Transcription factor SOX-9 (Sox9) in Rattus norvegicus

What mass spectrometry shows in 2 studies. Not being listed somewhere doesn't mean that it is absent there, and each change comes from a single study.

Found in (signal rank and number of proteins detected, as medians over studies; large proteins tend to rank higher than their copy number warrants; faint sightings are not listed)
• RCS cells | no. 1500 of 3400 (1 study)
• spinal cord | no. 2700 of 7100 (1 study)

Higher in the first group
• Torin1 vs untreated, Fam134a/b/c triple knockout — rat RCS chondrosarcoma cells — 1.6-fold (n=4)